Caenorhabditis elegans rps-23 – Small ribosomal subunit protein uS12

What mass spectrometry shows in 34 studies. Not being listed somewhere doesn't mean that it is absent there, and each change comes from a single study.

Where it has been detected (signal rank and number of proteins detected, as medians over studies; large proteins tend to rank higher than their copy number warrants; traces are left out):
- gravid adult  no. 51 of 3400 (1 study)
- adult worm  no. 51 of 2100 (1 study)
- whole body  no. 91 of 4900 (10 studies, middle half 52 to 140)
- whole organism  no. 88 of 4100 (6 studies, 27 to 360)
- L4 larva  no. 140 of 3800 (2 studies, 92 to 180)
- embryo  no. 100 of 1900 (1 study)
- gonad  no. 140 of 2500 (1 study)
- larva  no. 240 of 3300 (1 study)
- intestine  no. 220 of 2100 (1 study)
- germline  no. 130 of 720 (1 study)
- whole worm  no. 180 of 1400 (1 study)
- whole animal  no. 380 of 4700 (4 studies, 110 to 940)
- young adult  no. 540 of 3000 (4 studies, 160 to 1900)
- dauer larva  no. 690 of 3100 (1 study)

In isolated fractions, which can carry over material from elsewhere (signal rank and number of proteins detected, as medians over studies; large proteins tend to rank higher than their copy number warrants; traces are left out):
- L4 larva, mitochondria  no. 78 of 5900 (1 study)
- whole animal, insoluble fraction  no. 120 of 3900 (1 study)
- whole animal, polysomes  no. 140 of 2900 (1 study)
- whole-animal lysate, insoluble fraction  no. 200 of 2700 (1 study)
- whole-animal lysate, soluble fraction  no. 300 of 4000 (1 study)

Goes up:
- whole daf-2(e1370) mutant Caenorhabditis elegans larvae; L3 larvae (exiting dauer) vs dauer larvae: 8x (n=3)
- insoluble fraction of lysate from non-synchronized hsp-17 deletion Caenorhabditis elegans heated at 37 °C; added Hsp16.2 vs no added chaperone: 4.3x (n=4)

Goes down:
- single whole adult Caenorhabditis elegans worms; adult day 10 vs adult day 1: 3.2x (n=10)
- single whole adult Caenorhabditis elegans worms; adult day 5 vs adult day 1: 3.5x (n=11)
- insoluble protein aggregates from Caenorhabditis elegans; day 6 vs day 0, wild type: 1.6x (n=3)
- whole adult C. elegans worms; day 5 vs day 1 of adulthood, wild type: 2.9x (n=4)
- whole adult C. elegans worms; day 15 vs day 1 of adulthood, wild type: 7.4x (n=4)
- whole adult Caenorhabditis elegans worms fed E. coli HT115; tif-1A RNAi vs control RNAi at adult day 12: 1.6x (n=5)
- whole adult Caenorhabditis elegans worms fed E. coli HT115; adult day 12 vs adult day 2, both control RNAi: 2x (n=5)
- whole 4-day-old adult Caenorhabditis elegans EG1285 unc-47p::GFP GABAergic reporter worms; 200 µg/mL silica nanoparticles vs water mock control: 1.5x (n=6)

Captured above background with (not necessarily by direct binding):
- anti-GFP pull-downs from embryo extracts of C. elegans expressing SNA-2::GFP and auxin-degron-tagged SNA-3; SNA-2::GFP pull-down vs control beads, 5-Ph-IAA-AM-treated embryos: 2.1x (n=3)
- anti-GFP pull-downs from RNase-treated embryo extracts of C. elegans expressing SUT-1::GFP; SUT-1::GFP pull-down vs control beads, RNase-treated extract: 5.4x (n=3)